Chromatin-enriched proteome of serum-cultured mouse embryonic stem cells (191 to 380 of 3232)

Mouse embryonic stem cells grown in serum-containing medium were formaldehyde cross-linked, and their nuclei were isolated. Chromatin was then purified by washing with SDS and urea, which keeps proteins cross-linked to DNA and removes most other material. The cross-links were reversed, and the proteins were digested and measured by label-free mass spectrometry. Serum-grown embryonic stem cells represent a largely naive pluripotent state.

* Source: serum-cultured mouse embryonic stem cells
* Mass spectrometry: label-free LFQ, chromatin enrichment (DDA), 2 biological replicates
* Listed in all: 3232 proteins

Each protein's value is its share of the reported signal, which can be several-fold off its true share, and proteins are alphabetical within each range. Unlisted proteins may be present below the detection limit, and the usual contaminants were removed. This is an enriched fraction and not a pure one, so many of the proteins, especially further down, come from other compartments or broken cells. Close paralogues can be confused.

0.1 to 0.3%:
* Nop14 – Nucleolar protein 14
* Sin3a – Paired amphipathic helix protein Sin3a

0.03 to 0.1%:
* Actl6a – Actin-like protein 6A
* Adnp – Activity-dependent neuroprotector homeobox protein
* Ahcy – Adenosylhomocysteinase
* Akap8 – A-kinase anchor protein 8
* Akr1b1 – Aldo-keto reductase family 1 member B1
* Aldoa – Fructose-bisphosphate aldolase A
* Alyref/Alyref2 – THO complex subunit 4
* Anp32a – Acidic leucine-rich nuclear phosphoprotein 32 family member A
* Api5 – Apoptosis inhibitor 5
* Arid1a – AT-rich interactive domain-containing protein 1A
* Atrx – Transcriptional regulator ATRX
* Baz1b – Tyrosine-protein kinase BAZ1B
* Baz2a – Bromodomain adjacent to zinc finger domain protein 2A
* Bclaf1 – Bcl-2-associated transcription factor 1
* Bms1 – BMS1 homolog, ribosome assembly protein (Yeast)
* Bop1 – Ribosome biogenesis protein BOP1
* Brd2 – Bromodomain-containing protein 2
* Brd4 – Bromodomain-containing protein 4
* Cbx5 – Chromobox protein homolog 5
* Ccar1 – Cell division cycle and apoptosis regulator protein 1
* Cct2 – T-complex protein 1 subunit beta
* Cct8 – T-complex protein 1 subunit theta
* Cdc73 – Parafibromin
* Cdk11b – Cyclin-dependent kinase 11B
* Cebpz – CCAAT/enhancer-binding protein zeta
* Cfl1 – Cofilin-1
* Cherp – Calcium homeostasis endoplasmic reticulum protein
* Cltc – Clathrin heavy chain 1
* Cpsf6 – Cleavage and polyadenylation specificity factor subunit 6
* Ctbp2 – C-terminal-binding protein 2
* Cul4b – Cullin-4B
* Ddb1 – DNA damage-binding protein 1
* Ddx1 – ATP-dependent RNA helicase DDX1
* Ddx10 – Probable ATP-dependent RNA helicase DDX10
* Ddx23 – Probable ATP-dependent RNA helicase DDX23
* Ddx24 – ATP-dependent RNA helicase DDX24
* Ddx39b – Spliceosome RNA helicase Ddx39b
* Ddx42 – ATP-dependent RNA helicase DDX42
* Ddx47 – Probable ATP-dependent RNA helicase DDX47
* Ddx54 – ATP-dependent RNA helicase DDX54
* Dek – Protein DEK
* Dhx8 – ATP-dependent RNA helicase DHX8
* Dido1 – Death-inducer obliterator 1
* Dis3 – Exosome complex exonuclease RRP44
* Dkc1 – H/ACA ribonucleoprotein complex subunit DKC1
* Dnajc8 – DnaJ homolog subfamily C member 8
* Dnttip2 – Deoxynucleotidyltransferase terminal-interacting protein 2
* E9PV77
* Eed – Polycomb protein EED
* Eif2s2 – Eukaryotic translation initiation factor 2 subunit 2
* Eif5a – Eukaryotic translation initiation factor 5A-1
* Erh – Enhancer of rudimentary homolog
* Esrrb – Steroid hormone receptor ERR2
* Exosc10 – Exosome complex component 10
* Fkbp4 – Peptidyl-prolyl cis-trans isomerase FKBP4
* Flna – Filamin-A
* Flnb – Filamin-B
* Ftsj3 – pre-rRNA 2'-O-ribose RNA methyltransferase FTSJ3
* Fubp3 – Far upstream element (FUSE) binding protein 3
* Gatad2a – Transcriptional repressor p66 alpha
* Gatad2b – Transcriptional repressor p66-beta
* Gmps – GMP synthase [glutamine-hydrolyzing]
* H1-3 – Histone H1.3
* Hdac1 – Histone deacetylase 1
* Hnrnpll – Heterogeneous nuclear ribonucleoprotein L-like
* Hnrnpr – Heterogeneous nuclear ribonucleoprotein Q
* Ik – Protein Red
* Ilf2 – Interleukin enhancer-binding factor 2
* Incenp – Inner centromere protein
* Ipo5 – Importin-5
* Irf2bpl – Probable E3 ubiquitin-protein ligase IRF2BPL
* Jarid2 – Protein Jumonji
* Kif20b – Kinesin-like protein KIF20B
* Kifc5b – Kinesin-like protein
* Kpna2 – Importin subunit alpha-1
* L1td1 – LINE-1 type transposase domain-containing protein 1
* Lbr – Delta(14)-sterol reductase LBR
* Luc7l – Putative RNA-binding protein Luc7-like 1
* Luc7l3 – Luc7-like protein 3
* Macroh2a1 – Core histone macro-H2A.1
* Morc3 – MORC family CW-type zinc finger protein 3
* Mphosph10 – U3 small nucleolar ribonucleoprotein protein MPP10
* Mta2 – Metastasis-associated protein MTA2
* Myef2 – Myelin expression factor 2
* Myh10 – Myosin-10
* Nacc1 – Nucleus accumbens-associated protein 1
* Ngdn – Neuroguidin
* Nifk – MKI67 FHA domain-interacting nucleolar phosphoprotein
* Noc2l – Nucleolar complex protein 2 homolog
* Nol10 – Nucleolar protein 10
* Nol6 – Nucleolar protein 6
* Nsd1 – Histone-lysine N-methyltransferase, H3 lysine-36 specific
* Nup107 – Nuclear pore complex protein Nup107
* Nup133 – Nuclear pore complex protein Nup133
* Nup155 – Nuclear pore complex protein Nup155
* Nup160 – Nuclear pore complex protein Nup160
* Nup214 – Nuclear pore complex protein Nup214
* Nup50 – Nuclear pore complex protein Nup50
* Nxf1 – Nuclear RNA export factor 1
* Ogt – UDP-N-acetylglucosamine--peptide N-acetylglucosaminyltransferase 110 kDa subunit
* Pcna – Proliferating cell nuclear antigen
* Pds5b – Sister chromatid cohesion protein PDS5 homolog B
* Pelp1 – Proline-, glutamic acid- and leucine-rich protein 1
* Pfn1 – Profilin-1
* Pgk1 – Phosphoglycerate kinase 1
* Plrg1 – Pleiotropic regulator 1
* Pml – Protein PML
* Pnn – Pinin
* Poldip3 – Polymerase delta-interacting protein 3
* Polr2a – DNA-directed RNA polymerase II subunit RPB1
* Polr2b – DNA-directed RNA polymerase II subunit RPB2
* Pou5f1 – POU domain, class 5, transcription factor 1
* Ppp1ca – Serine/threonine-protein phosphatase PP1-alpha catalytic subunit
* Ppwd1 – Peptidylprolyl isomerase domain and WD repeat-containing protein 1
* Prpf3 – U4/U6 small nuclear ribonucleoprotein Prp3
* Prpf4 – U4/U6 small nuclear ribonucleoprotein Prp4
* Prpf6 – Pre-mRNA-processing factor 6
* Pspc1 – Paraspeckle component 1
* Puf60 – Poly(U)-binding-splicing factor PUF60
* Rad50 – DNA repair protein RAD50
* Ran – GTP-binding nuclear protein Ran
* Raver1 – Ribonucleoprotein PTB-binding 1
* Rbbp4 – Histone-binding protein RBBP4
* Rbbp7 – Histone-binding protein RBBP7
* Rbm17 – Splicing factor 45
* Rbm19 – Probable RNA-binding protein 19
* Rbm26 – RNA-binding protein 26
* Rbm27 – RNA-binding protein 27
* Rbm28 – RNA-binding protein 28
* Rbm34 – RNA-binding protein 34
* Rbpj – Recombining binding protein suppressor of hairless
* Rcc1 – Regulator of chromosome condensation
* Rnps1 – RNA-binding protein with serine-rich domain 1
* Rpa1 – Replication protein A 70 kDa DNA-binding subunit
* Rpl27 – Large ribosomal subunit protein eL27
* Rpl3 – Large ribosomal subunit protein uL3
* Rpl7a – Large ribosomal subunit protein eL8
* Safb – Scaffold attachment factor B1
* Safb2 – Scaffold attachment factor B2
* Sap18 – Histone deacetylase complex subunit SAP18
* Sart1 – U4/U6.U5 tri-snRNP-associated protein 1
* Senp3 – Sentrin-specific protease 3
* Smarcad1 – SWI/SNF-related matrix-associated actin-dependent regulator of chromatin subfamily A containing DEAD/H box 1
* Smarcd1 – SWI/SNF-related matrix-associated actin-dependent regulator of chromatin subfamily D member 1
* Smc2 – Structural maintenance of chromosomes protein 2
* Smc4 – Structural maintenance of chromosomes protein 4
* Smchd1 – Structural maintenance of chromosomes flexible hinge domain-containing protein 1
* Snrnp70 – U1 small nuclear ribonucleoprotein 70 kDa
* Snrpd2 – Small nuclear ribonucleoprotein Sm D2
* Snu13 – NHP2-like protein 1
* Snw1 – SNW domain-containing protein 1
* Srrm1 – Serine/arginine repetitive matrix protein 1
* Stip1 – Stress-induced-phosphoprotein 1
* Sumo2 – Small ubiquitin-related modifier 2
* Supt5h – Transcription elongation factor SPT5
* Supt6h – Transcription elongation factor SPT6
* Sympk – Symplekin
* Tbl3 – Transducin beta-like protein 3
* Tcea1 – Transcription elongation factor A protein 1
* Tcp1 – T-complex protein 1 subunit alpha
* Tet1 – Methylcytosine dioxygenase TET1
* Tex10 – Testis-expressed protein 10
* Tln1 – Talin-1
* Tnpo1 – Transportin-1
* Tpx2 – Targeting protein for Xklp2
* Tubb5 – Tubulin beta-5 chain
* Uba1 – Ubiquitin-like modifier-activating enzyme 1
* Uhrf1 – E3 ubiquitin-protein ligase UHRF1
* Urb1 – Nucleolar pre-ribosomal-associated protein 1
* Usp7 – Ubiquitin carboxyl-terminal hydrolase 7
* Utp15 – U3 small nucleolar RNA-associated protein 15 homolog
* Vcp – Transitional endoplasmic reticulum ATPase
* Wbp11 – WW domain-binding protein 11
* Wdhd1 – WD repeat and HMG-box DNA-binding protein 1
* Wdr3 – WD repeat-containing protein 3
* Wdr36 – WD repeat domain 36
* Wdr43 – WD repeat-containing protein 43
* Wdr46 – WD repeat-containing protein 46
* Wdr5 – WD repeat-containing protein 5
* Wdr75 – WD repeat-containing protein 75
* Xpo5 – Exportin-5
* Xrn2 – 5'-3' exoribonuclease 2
* Zc3h11a – Zinc finger CCCH domain-containing protein 11A
* Zc3h18 – Zinc finger CCCH domain-containing protein 18
* Zfp57 – Zinc finger protein 57
* Zfr – Zinc finger RNA-binding protein
* Znf638 – Zinc finger protein 638
* Zscan10 – Zinc finger and SCAN domain-containing protein 10